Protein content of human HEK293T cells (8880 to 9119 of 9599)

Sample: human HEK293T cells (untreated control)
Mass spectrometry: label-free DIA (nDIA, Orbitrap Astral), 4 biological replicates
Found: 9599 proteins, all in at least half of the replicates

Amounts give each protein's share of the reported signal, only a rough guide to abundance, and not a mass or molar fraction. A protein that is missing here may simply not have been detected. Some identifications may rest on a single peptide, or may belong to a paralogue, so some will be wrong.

ZNF445 (Zinc finger protein 445): 2.2 ppm; ZNF397 (Zinc finger protein 397): 2.1 ppm; FLRT3 (Leucine-rich repeat transmembrane protein FLRT3): 2.1 ppm; RNFT1 (E3 ubiquitin-protein ligase RNFT1): 2.1 ppm; GUCD1 (Protein GUCD1): 2.1 ppm; CBFA2T2 (Protein CBFA2T2): 2.1 ppm; ZNF589 (Zinc finger protein 589): 2.1 ppm; DAAM2 (Disheveled-associated activator of morphogenesis 2): 2.1 ppm; RTKN2 (Rhotekin-2): 2.1 ppm; HIGD2A (HIG1 domain family member 2A, mitochondrial): 2.1 ppm; TPCN2 (Two pore channel protein 2): 2.1 ppm; CCDC14 (Coiled-coil domain-containing protein 14): 2.1 ppm; FOXO1 (Forkhead box protein O1): 2.1 ppm; TMEM35B (Transmembrane protein 35B): 2.1 ppm.
SMIM11 (Small integral membrane protein 11): 2.1 ppm; PER1 (Period circadian protein homolog 1): 2.1 ppm; STRADB (STE20-related kinase adapter protein beta): 2.1 ppm; USP31 (Ubiquitin carboxyl-terminal hydrolase 31): 2.1 ppm; FAHD2B (Oxaloacetate tautomerase FAHD2B, mitochondrial): 2.1 ppm; FEZ1 (Fasciculation and elongation protein zeta-1): 2.1 ppm; PIK3CB (Phosphatidylinositol 4,5-bisphosphate 3-kinase catalytic subunit beta isoform): 2.1 ppm; RAB20 (Ras-related protein Rab-20): 2.1 ppm; ZNF557 (Zinc finger protein 557): 2.1 ppm; TNFAIP3 (Tumor necrosis factor alpha-induced protein 3): 2.1 ppm; PDE1B (Dual specificity calcium/calmodulin-dependent 3',5'-cyclic nucleotide phosphodiesterase 1B): 2.1 ppm; GPRC5B (G-protein coupled receptor family C group 5 member B): 2.1 ppm; SLC39A1 (Zinc transporter ZIP1): 2.1 ppm; ANKRD13C (Ankyrin repeat domain-containing protein 13C): 2.1 ppm.
TRAIP (E3 ubiquitin-protein ligase TRAIP): 2.1 ppm; SLC4A11 (Solute carrier family 4 member 11): 2.1 ppm; OSBPL7 (Oxysterol-binding protein-related protein 7): 2.1 ppm; VAX1 (Ventral anterior homeobox 1): 2.1 ppm; ENOX1 (Ecto-NOX disulfide-thiol exchanger 1): 2.1 ppm; KCTD17 (BTB/POZ domain-containing protein KCTD17): 2.1 ppm; SCAND1 (SCAN domain-containing protein 1): 2.1 ppm; MFAP3 (Microfibril-associated glycoprotein 3): 2.1 ppm; ZNF746 (Zinc finger protein 746): 2.1 ppm; TNK2 (Activated CDC42 kinase 1): 2.1 ppm; LDHC (L-lactate dehydrogenase C chain): 2.1 ppm; E2F8 (Transcription factor E2F8): 2.1 ppm; LARGE1 (Xylosyl- and glucuronyltransferase LARGE1): 2.1 ppm; CDKL5 (Cyclin-dependent kinase-like 5): 2.1 ppm.
ASIC1 (Acid-sensing ion channel 1): 2.1 ppm; ADPRM (Manganese-dependent ADP-ribose/CDP-alcohol diphosphatase): 2.1 ppm; TSHZ3 (Teashirt homolog 3): 2.1 ppm; FAM78A (Protein FAM78A): 2 ppm, detected in 3 of 4; CMC4 (Cx9C motif-containing protein 4): 2 ppm; ARHGEF4 (Rho guanine nucleotide exchange factor 4): 2 ppm, detected in 3 of 4; FAM50B (Protein FAM50B): 2 ppm; ZDHHC8 (Palmitoyltransferase ZDHHC8): 2 ppm; S100PBP (S100P-binding protein): 2 ppm; ADAM23 (Disintegrin and metalloproteinase domain-containing protein 23): 2 ppm; SCN5A (Sodium channel protein type 5 subunit alpha): 2 ppm, detected in 2 of 4; REXO5 (RNA exonuclease 5): 2 ppm; F13A1 (Coagulation factor XIII A chain): 2 ppm; CSPP1 (Centrosome and spindle pole-associated protein 1): 2 ppm.
ODAD4 (Outer dynein arm-docking complex subunit 4): 2 ppm; TASP1 (Threonine aspartase 1): 2 ppm; SPIN2B (Spindlin-2B): 2 ppm; MOSPD1 (Motile sperm domain-containing protein 1): 2 ppm; FRS2 (Fibroblast growth factor receptor substrate 2): 2 ppm; MLF1 (Myeloid leukemia factor 1): 2 ppm; LEF1 (Lymphoid enhancer-binding factor 1): 2 ppm; ZNF784 (Zinc finger protein 784): 2 ppm; NR2F1 (COUP transcription factor 1): 2 ppm; ZNF711 (Zinc finger protein 711): 2 ppm; PLEKHG5 (Pleckstrin homology domain-containing family G member 5): 2 ppm; PAK3 (Serine/threonine-protein kinase PAK 3): 2 ppm, detected in 3 of 4; MIB2 (E3 ubiquitin-protein ligase MIB2): 2 ppm; PINK1 (Serine/threonine-protein kinase PINK1, mitochondrial): 2 ppm, detected in 3 of 4.
GLYCTK (Glycerate kinase): 2 ppm, detected in 3 of 4; ITPRIPL1 (Inositol 1,4,5-trisphosphate receptor-interacting protein-like 1): 2 ppm; ZNF446 (Zinc finger protein 446): 2 ppm; SAYSD1 (SAYSvFN domain-containing protein 1): 2 ppm; SH2B2 (SH2B adapter protein 2): 2 ppm; PRPH (Peripherin): 2 ppm, detected in 3 of 4; PWP2 (Periodic tryptophan protein 2 homolog): 2 ppm; HIPK2 (Homeodomain-interacting protein kinase 2): 2 ppm; CLCN6 (H(+)/Cl(-) exchange transporter 6): 2 ppm; OSER1 (Oxidative stress-responsive serine-rich protein 1): 2 ppm; ZNF431 (Zinc finger protein 431): 2 ppm; ANTXR2 (Anthrax toxin receptor 2): 2 ppm; C19orf44 (Uncharacterized protein C19orf44): 2 ppm; CEP89 (Centrosomal protein of 89 kDa): 2 ppm.
MRAS (Ras-related protein M-Ras): 2 ppm; PGAP2 (Acyltransferase PGAP2): 2 ppm; TBC1D8B (TBC1 domain family member 8B): 2 ppm; IPPK (Inositol-pentakisphosphate 2-kinase): 1.9 ppm; EVC2 (Limbin): 1.9 ppm; HOXC13 (Homeobox protein Hox-C13): 1.9 ppm; EID2 (EP300-interacting inhibitor of differentiation 2): 1.9 ppm; SCARA3 (Scavenger receptor class A member 3): 1.9 ppm; GPANK1 (G patch domain and ankyrin repeat-containing protein 1): 1.9 ppm; FKTN (Ribitol-5-phosphate transferase FKTN): 1.9 ppm; CEP162 (Centrosomal protein of 162 kDa): 1.9 ppm; DNAAF3 (Dynein axonemal assembly factor 3): 1.9 ppm, detected in 3 of 4; HECTD2 (Probable E3 ubiquitin-protein ligase HECTD2): 1.9 ppm; NAP1L3 (Nucleosome assembly protein 1-like 3): 1.9 ppm.
BMI1 (Polycomb complex protein BMI-1): 1.9 ppm; CPAP (Centrosomal P4.1-associated protein): 1.9 ppm; DMTN (Dematin): 1.9 ppm; PLEKHM3 (Pleckstrin homology domain-containing family M member 3): 1.9 ppm; SLIT3 (Slit homolog 3 protein): 1.9 ppm; PEX11G (Peroxisomal membrane protein 11C): 1.9 ppm; CEP68 (Centrosomal protein of 68 kDa): 1.9 ppm; ORMDL3 (ORM1-like protein 3): 1.9 ppm; SLC25A38 (Mitochondrial glycine transporter): 1.9 ppm; PDIK1L (Serine/threonine-protein kinase PDIK1L): 1.9 ppm; MLXIPL (Carbohydrate-responsive element-binding protein): 1.9 ppm; ZNF623 (Zinc finger protein 623): 1.9 ppm; KIAA0232 (Uncharacterized protein KIAA0232): 1.9 ppm; BORCS8 (BLOC-1-related complex subunit 8): 1.9 ppm.
LRRC45 (Leucine-rich repeat-containing protein 45): 1.9 ppm; SIX2 (Homeobox protein SIX2): 1.9 ppm; VLDLR (Very low-density lipoprotein receptor): 1.9 ppm; IPP (Actin-binding protein IPP): 1.9 ppm; AMOTL2 (Angiomotin-like protein 2): 1.9 ppm; SEMA4D (Semaphorin-4D): 1.9 ppm; RAB40B (Ras-related protein Rab-40B): 1.9 ppm; FOXM1 (Forkhead box protein M1): 1.9 ppm; NEIL3 (Endonuclease 8-like 3): 1.9 ppm; VASH1 (Tubulinyl-Tyr carboxypeptidase 1): 1.9 ppm; DGCR6L (Protein DGCR6L): 1.9 ppm; ZNF100 (Zinc finger protein 100): 1.9 ppm, detected in 3 of 4; PCDHGA11 (Protocadherin gamma-A11): 1.9 ppm; PLEKHJ1 (Pleckstrin homology domain-containing family J member 1): 1.8 ppm.
RUNDC3B (RUN domain-containing protein 3B): 1.8 ppm; ERVK3-1 (Endogenous retrovirus group K3 member 1): 1.8 ppm; INPP5J (Phosphatidylinositol 4,5-bisphosphate 5-phosphatase A): 1.8 ppm; PARPBP (PCNA-interacting partner): 1.8 ppm, detected in 3 of 4; MORN2 (MORN repeat-containing protein 2): 1.8 ppm; CPEB4 (Cytoplasmic polyadenylation element-binding protein 4): 1.8 ppm; TMEM127 (Transmembrane protein 127): 1.8 ppm; ESCO1 (N-acetyltransferase ESCO1): 1.8 ppm; RASA4B (Ras GTPase-activating protein 4B): 1.8 ppm; TMTC2 (Protein O-mannosyl-transferase TMTC2): 1.8 ppm; CCNE1 (G1/S-specific cyclin-E1): 1.8 ppm; JAZF1 (Juxtaposed with another zinc finger protein 1): 1.8 ppm; DCUN1D3 (DCN1-like protein 3): 1.8 ppm; GAS2L3 (GAS2-like protein 3): 1.8 ppm.
PTPRB (Receptor-type tyrosine-protein phosphatase beta): 1.8 ppm, detected in 2 of 4; NPC1L1 (NPC1-like intracellular cholesterol transporter 1): 1.8 ppm; ORAI1 (Calcium release-activated calcium channel protein 1): 1.8 ppm; HEXIM2 (Protein HEXIM2): 1.8 ppm; ZNF460 (Zinc finger protein 460): 1.8 ppm; SETD9 (SET domain-containing protein 9): 1.8 ppm; PNMA6A (Paraneoplastic antigen-like protein 6A): 1.8 ppm; LINS1 (Protein Lines homolog 1): 1.8 ppm; FBXW5 (F-box/WD repeat-containing protein 5): 1.8 ppm; EFHC1 (EF-hand domain-containing protein 1): 1.8 ppm; CHST7 (Carbohydrate sulfotransferase 7): 1.8 ppm; NHS (Actin remodeling regulator NHS): 1.8 ppm, detected in 3 of 4; RNF13 (E3 ubiquitin-protein ligase RNF13): 1.8 ppm; FAM184A (Protein FAM184A): 1.8 ppm.
IFI44 (Interferon-induced protein 44): 1.8 ppm; CMTM8 (CKLF-like MARVEL transmembrane domain-containing protein 8): 1.8 ppm; RUBCN (Run domain Beclin-1-interacting and cysteine-rich domain-containing protein): 1.8 ppm; FAT4 (Protocadherin Fat 4): 1.8 ppm, detected in 3 of 4; ONECUT2 (One cut domain family member 2): 1.8 ppm; RNF26 (E3 ubiquitin-protein ligase RNF26): 1.8 ppm; ZNF107 (Zinc finger protein 107): 1.8 ppm; B9D1 (B9 domain-containing protein 1): 1.8 ppm; LNX2 (Ligand of Numb protein X 2): 1.8 ppm; FAAP24 (Fanconi anemia core complex-associated protein 24): 1.8 ppm; ACOT2 (Acyl-coenzyme A thioesterase 2, mitochondrial): 1.8 ppm; AREL1 (Apoptosis-resistant E3 ubiquitin protein ligase 1): 1.8 ppm; KMT5A (N-lysine methyltransferase KMT5A): 1.8 ppm; ZNF566 (Zinc finger protein 566): 1.7 ppm.
RHOQ (Rho-related GTP-binding protein RhoQ): 1.7 ppm; THAP9 (DNA transposase THAP9): 1.7 ppm; CABLES2 (CDK5 and ABL1 enzyme substrate 2): 1.7 ppm; HACD1 (Very-long-chain (3R)-3-hydroxyacyl-CoA dehydratase 1): 1.7 ppm; NRBP2 (Nuclear receptor-binding protein 2): 1.7 ppm; KLHL23 (Kelch-like protein 23): 1.7 ppm; ZFAND3 (AN1-type zinc finger protein 3): 1.7 ppm, detected in 3 of 4; ITGB3BP (Centromere protein R): 1.7 ppm; GUCY1A1 (Guanylate cyclase soluble subunit alpha-1): 1.7 ppm; R3HDM4 (R3H domain-containing protein 4): 1.7 ppm; ZNF688 (Zinc finger protein 688): 1.7 ppm; COX10 (Protoheme IX farnesyltransferase, mitochondrial): 1.7 ppm; RGS7 (Regulator of G-protein signaling 7): 1.7 ppm; TMEM175 (Endosomal/lysosomal proton channel TMEM175): 1.7 ppm.
SRGAP3 (SLIT-ROBO Rho GTPase-activating protein 3): 1.7 ppm; PSTK (L-seryl-tRNA(Sec) kinase): 1.7 ppm; JTB (Protein JTB): 1.7 ppm; AFF3 (AF4/FMR2 family member 3): 1.7 ppm; TMEM143 (Transmembrane protein 143): 1.7 ppm; KCTD2 (BTB/POZ domain-containing protein KCTD2): 1.7 ppm; ACVR1 (Activin receptor type-1): 1.7 ppm; CGRRF1 (Cell growth regulator with RING finger domain protein 1): 1.7 ppm; RBM47 (RNA-binding protein 47): 1.7 ppm; ARHGAP39 (Rho GTPase-activating protein 39): 1.7 ppm; NPHP4 (Nephrocystin-4): 1.7 ppm; KIF27 (Kinesin-like protein KIF27): 1.7 ppm; EOLA1 (Protein EOLA1): 1.7 ppm; SPHK1 (Sphingosine kinase 1): 1.7 ppm.
NLGN4Y (Neuroligin-4, Y-linked): 1.7 ppm; FAM89B (Leucine repeat adapter protein 25): 1.7 ppm; SLC35C2 (Solute carrier family 35 member C2): 1.7 ppm; SLC25A28 (Mitoferrin-2): 1.7 ppm; TBC1D16 (TBC1 domain family member 16): 1.7 ppm; CEP63 (Centrosomal protein of 63 kDa): 1.7 ppm; C2orf42 (Uncharacterized protein C2orf42): 1.7 ppm; FOXF2 (Forkhead box protein F2): 1.7 ppm; PITX1 (Pituitary homeobox 1): 1.7 ppm; COP1 (E3 ubiquitin-protein ligase COP1): 1.7 ppm; TBC1D30 (TBC1 domain family member 30): 1.7 ppm; HMX1 (Homeobox protein HMX1): 1.7 ppm; ZRANB1 (Ubiquitin thioesterase ZRANB1): 1.7 ppm; ATXN7L3 (Ataxin-7-like protein 3): 1.7 ppm.
ZSWIM3 (Zinc finger SWIM domain-containing protein 3): 1.6 ppm; TSNARE1 (t-SNARE domain-containing protein 1): 1.6 ppm; SDC3 (Syndecan-3): 1.6 ppm; IRF2 (Interferon regulatory factor 2): 1.6 ppm; C1QL4 (Complement C1q-like protein 4): 1.6 ppm; ACVR2A (Activin receptor type-2A): 1.6 ppm; GBP1 (Guanylate-binding protein 1): 1.6 ppm; PKD1L1 (Polycystin-1-like protein 1): 1.6 ppm, detected in 3 of 4; ABHD13 (Protein ABHD13): 1.6 ppm, detected in 3 of 4; ZNF764 (Zinc finger protein 764): 1.6 ppm; FADS3 (Fatty acid desaturase 3): 1.6 ppm; FASTK (Fas-activated serine/threonine kinase): 1.6 ppm; ITGA8 (Integrin alpha-8): 1.6 ppm; ABCG2 (Broad substrate specificity ATP-binding cassette transporter ABCG2): 1.6 ppm.
CCDC15 (Coiled-coil domain-containing protein 15): 1.6 ppm, detected in 3 of 4; C4orf46 (Renal cancer differentiation gene 1 protein): 1.6 ppm; HLA-DRB1 (HLA class II histocompatibility antigen, DRB1 beta chain): 1.6 ppm, detected in 2 of 4; TRMO (tRNA (adenine(37)-N6)-methyltransferase): 1.6 ppm; PAX9 (Paired box protein Pax-9): 1.6 ppm; BCL2L2 (Bcl-2-like protein 2): 1.6 ppm; ZNF14 (Zinc finger protein 14): 1.6 ppm; RECK (Reversion-inducing cysteine-rich protein with Kazal motifs): 1.6 ppm; PROS1 (Vitamin K-dependent protein S): 1.6 ppm; TMEM147 (BOS complex subunit TMEM147): 1.6 ppm; NAIF1 (Nuclear apoptosis-inducing factor 1): 1.6 ppm; CEP164 (Centrosomal protein of 164 kDa): 1.6 ppm; CLSTN3 (Calsyntenin-3): 1.6 ppm; ZDBF2 (DBF4-type zinc finger-containing protein 2): 1.6 ppm.
ZNF561 (Zinc finger protein 561): 1.6 ppm; GPR155 (Lysosomal cholesterol signaling protein): 1.6 ppm.